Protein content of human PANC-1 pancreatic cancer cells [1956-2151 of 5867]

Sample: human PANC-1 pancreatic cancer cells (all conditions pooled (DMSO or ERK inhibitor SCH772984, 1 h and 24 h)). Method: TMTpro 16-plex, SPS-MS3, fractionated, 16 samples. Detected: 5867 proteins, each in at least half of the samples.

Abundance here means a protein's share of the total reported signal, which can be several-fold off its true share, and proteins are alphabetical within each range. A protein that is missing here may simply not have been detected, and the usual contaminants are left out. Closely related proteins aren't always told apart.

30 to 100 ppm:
Protein AATF (AATF); Peroxisomal acyl-coenzyme A oxidase 1 (ACOX1); Alpha-adducin (ADD1); ADP-ribosylhydrolase ARH3 (ADPRS); Serine/threonine-protein phosphatase 6 regulatory ankyrin repeat subunit A (ANKRD28); ADP-ribosylation factor GTPase-activating protein 3 (ARFGAP3); Brefeldin A-inhibited guanine nucleotide-exchange protein 1 (ARFGEF1); Cysteine protease ATG4B (ATG4B); V-type proton ATPase subunit d 1 (ATP6V0D1); Aurora kinase A (AURKA); Branched-chain-amino-acid aminotransferase, mitochondrial (BCAT2); Bromodomain-containing protein 4 (BRD4); Mitotic checkpoint serine/threonine-protein kinase BUB1 beta (BUB1B); Calcium/calmodulin-dependent protein kinase type II subunit delta (CAMK2D); Cyclin-K (CCNK); Vacuolar fusion protein CCZ1 homolog (CCZ1/CCZ1B); Cell division cycle protein 27 homolog (CDC27); Parafibromin (CDC73); Cyclin-dependent kinase 13 (CDK13); Cyclin-dependent kinase 2 (CDK2); Calcium homeostasis endoplasmic reticulum protein (CHERP); Clathrin light chain A (CLTA); UMP-CMP kinase (CMPK1); CCR4-NOT transcription complex subunit 10 (CNOT10); CCR4-NOT transcription complex subunit 9 (CNOT9); Conserved oligomeric Golgi complex subunit 2 (COG2); Procollagen galactosyltransferase 1 (COLGALT1); Coatomer subunit gamma-2 (COPG2); Carboxypeptidase D (CPD).
Copine-2 (CPNE2); Casein kinase I isoform alpha (CSNK1A1/CSNK1A1L); RNA polymerase II subunit A C-terminal domain phosphatase (CTDP1); Cullin-2 (CUL2); CWF19-like protein 1 (CWF19L1); Lariat debranching enzyme (DBR1); Probable ATP-dependent RNA helicase DDX20 (DDX20); Probable ATP-dependent RNA helicase DDX56 (DDX56); Protein diaphanous homolog 2 (DIAPH2); Protein kintoun (DNAAF2); Zinc finger protein ubi-d4 (DPF2); Protein C-mannosyl-transferase DPY19L1 (DPY19L1); Dynein light chain roadblock-type 1 (DYNLRB1); Protein ecdysoneless homolog (ECD); Endonuclease/exonuclease/phosphatase family domain-containing protein 1 (EEPD1); Elongation factor-like GTPase 1 (EFL1); Eukaryotic translation initiation factor 1 (EIF1); Eukaryotic translation initiation factor 2D (EIF2D); Protein enabled homolog (ENAH); Erbin (ERBIN); ELKS/Rab6-interacting/CAST family member 1 (ERC1); Exocyst complex component 7 (EXOC7); Exosome complex component CSL4 (EXOSC1); Fumarylacetoacetase (FAH); F-box only protein 2 (FBXO2); Farnesyl pyrophosphate synthase (FDPS); Four and a half LIM domains protein 3 (FHL3); Peptidyl-prolyl cis-trans isomerase FKBP8 (FKBP8); FAD synthase (FLAD1).
H/ACA ribonucleoprotein complex subunit 1 (GAR1); Gamma-glutamylcyclotransferase (GGCT); Geranylgeranyl pyrophosphate synthase (GGPS1); N-acetylglucosamine-6-sulfatase (GNS); Golgin subfamily A member 2 (GOLGA2); Golgi integral membrane protein 4 (GOLIM4); Golgi SNAP receptor complex member 1 (GOSR1); Holocytochrome c-type synthase (HCCS); Histone deacetylase 2 (HDAC2); Protein deacetylase HDAC6 (HDAC6); High mobility group nucleosome-binding domain-containing protein 4 (HMGN4); BLOC-2 complex member HPS3 (HPS3); Inhibitor of Bruton tyrosine kinase (IBTK); Interferon-induced 35 kDa protein (IFI35); Interferon-induced protein with tetratricopeptide repeats 5 (IFIT5); Inhibitor of nuclear factor kappa-B kinase-interacting protein (IKBIP); Inosine-5'-monophosphate dehydrogenase 1 (IMPDH1); Inositol 1,4,5-trisphosphate-gated calcium channel ITPR2 (ITPR2); Intersectin-2 (ITSN2); 3-ketodihydrosphingosine reductase (KDSR); Protein moonraker (KIAA0753); Kinesin-like protein KIF3A (KIF3A); Serine beta-lactamase-like protein LACTB, mitochondrial (LACTB); Protein ERGIC-53 (LMAN1); Protein LSM14 homolog A (LSM14A); Lanosterol synthase (LSS); E3 ubiquitin-protein ligase listerin (LTN1); Acyl-protein thioesterase 1 (LYPLA1); Mitotic spindle assembly checkpoint protein MAD1 (MAD1L1).
Serine/threonine-protein kinase MARK2 (MARK2); Muscleblind-like protein 1 (MBNL1); DNA mismatch repair protein Mlh1 (MLH1); 55 kDa erythrocyte membrane protein (MPP1); Large ribosomal subunit protein bL19m (MRPL19); Large ribosomal subunit protein uL24m (MRPL24); Large ribosomal subunit protein mL37 (MRPL37); Large ribosomal subunit protein mL46 (MRPL46); Small ribosomal subunit protein mS23 (MRPS23); Small ribosomal subunit protein mS31 (MRPS31); NEDD8-activating enzyme E1 regulatory subunit (NAE1); Asparaginyl-tRNA synthetase (NARS2); Nuclear receptor corepressor 2 (NCOR2); NADH dehydrogenase [ubiquinone] 1 alpha subcomplex subunit 5 (NDUFA5); Protein NipSnap homolog 3A (NIPSNAP3A); Nitric oxide-associated protein 1 (NOA1); Nucleolar complex protein 4 homolog (NOC4L); U3 small nucleolar RNA-associated protein NOL7 (NOL7); Polynucleotide 5'-hydroxyl-kinase NOL9 (NOL9); NPC intracellular cholesterol transporter 1 (NPC1); Nucleoporin Nup37 (NUP37); Prolyl 3-hydroxylase OGFOD1 (OGFOD1); Mitochondrial inner membrane protein OXA1L (OXA1L); Succinyl-CoA:3-ketoacid coenzyme A transferase 1, mitochondrial (OXCT1); Prolyl 4-hydroxylase subunit alpha-2 (P4HA2); Platelet-activating factor acetylhydrolase IB subunit alpha2 (PAFAH1B2); Platelet-activating factor acetylhydrolase IB subunit alpha1 (PAFAH1B3); p21-activated protein kinase-interacting protein 1 (PAK1IP1); 6-phosphofructo-2-kinase/fructose-2,6-bisphosphatase 2 (PFKFB2).
Serine/threonine-protein phosphatase PGAM5, mitochondrial (PGAM5); Mitochondrial-processing peptidase subunit beta (PMPCB); Phosphomevalonate kinase (PMVK); Patatin-like phospholipase domain-containing protein 6 (PNPLA6); Ribonuclease P protein subunit p20 (POP7); Phostensin (PPP1R18); Protein phosphatase 1 regulatory subunit 37 (PPP1R37); Serine/threonine-protein phosphatase 4 regulatory subunit 3A (PPP4R3A); Protein kinase C alpha type (PRKCA); 26S proteasome non-ATPase regulatory subunit 10 (PSMD10); Proteasome activator complex subunit 4 (PSME4); Paraspeckle component 1 (PSPC1); Prostaglandin reductase 1 (PTGR1); Inactive tyrosine-protein kinase 7 (PTK7); Pumilio homolog 1 (PUM1); Pseudouridylate synthase 1 homolog (PUS1); Ras-related protein Rab-21 (RAB21); Ras-related protein Rab-8A (RAB8A); Geranylgeranyl transferase type-2 subunit alpha (RABGGTA); Double-strand-break repair protein rad21 homolog (RAD21); UV excision repair protein RAD23 homolog A (RAD23A); mRNA export factor RAE1 (RAE1); RNA-binding protein 10 (RBM10); Putative RNA-binding protein 15B (RBM15B); Probable RNA-binding protein 19 (RBM19); RNA-binding protein 26 (RBM26); RNA-binding protein 6 (RBM6); Regulation of nuclear pre-mRNA domain-containing protein 2 (RPRD2); Ras-related GTP-binding protein C (RRAGC).
RWD domain-containing protein 1 (RWDD1); SCY1-like protein 2 (SCYL2); Protein SDA1 homolog (SDAD1); Translocation protein SEC62 (SEC62); Nucleoporin SEH1 (SEH1L); Actin-histidine N-methyltransferase (SETD3); Endophilin-A2 (SH3GL1); Neutral amino acid transporter B(0) (SLC1A5); Sodium bicarbonate cotransporter 3 (SLC4A7); Synaptosomal-associated protein 23 (SNAP23); U2 small nuclear ribonucleoprotein A' (SNRPA1); Beta-2-syntrophin (SNTB2); Sorting nexin-8 (SNX8); Sterol O-acyltransferase 1 (SOAT1); Sorbin and SH3 domain-containing protein 1 (SORBS1); Sperm-associated antigen 5 (SPAG5); Sperm-associated antigen 7 (SPAG7); Signal peptidase complex subunit 2 (SPCS2); Serum response factor-binding protein 1 (SRFBP1); Signal recognition particle receptor subunit beta (SRPRB); Signal transducing adapter molecule 2 (STAM2); Starch-binding domain-containing protein 1 (STBD1); Syntaxin-binding protein 3 (STXBP3); SURP and G-patch domain-containing protein 2 (SUGP2); Synaptojanin-2-binding protein (SYNJ2BP); Protein TANC1 (TANC1); TBC1 domain family member 15 (TBC1D15); Transforming growth factor-beta-induced protein ig-h3 (TGFBI); Mitochondrial import inner membrane translocase subunit Tim13 (TIMM13).
TIP41-like protein (TIPRL); Talin-2 (TLN2); Transmembrane 9 superfamily member 3 (TM9SF3); Translation machinery-associated protein 7 (TMA7/TMA7B); Toll-interacting protein (TOLLIP); Tripeptidyl-peptidase 1 (TPP1); Transformer-2 protein homolog beta (TRA2B); Trafficking protein particle complex subunit 4 (TRAPPC4); tRNA (guanine(37)-N(1))-methyltransferase (TRMT5); Tetratricopeptide repeat protein 12 (TTC12); NEDD8-activating enzyme E1 catalytic subunit (UBA3); UBX domain-containing protein 7 (UBXN7); Regulator of nonsense transcripts 3B (UPF3B); Protein VAC14 homolog (VAC14); Intermembrane lipid transfer protein VPS13A (VPS13A); Intermembrane lipid transfer protein VPS13C (VPS13C); Serine/threonine-protein kinase VRK1 (VRK1); WD repeat-containing protein 46 (WDR46); E3 ubiquitin-protein ligase XIAP (XIAP); Y-box-binding protein 2 (YBX2); YTH domain-containing family protein 3 (YTHDF3); Zinc finger FYVE domain-containing protein 16 (ZFYVE16).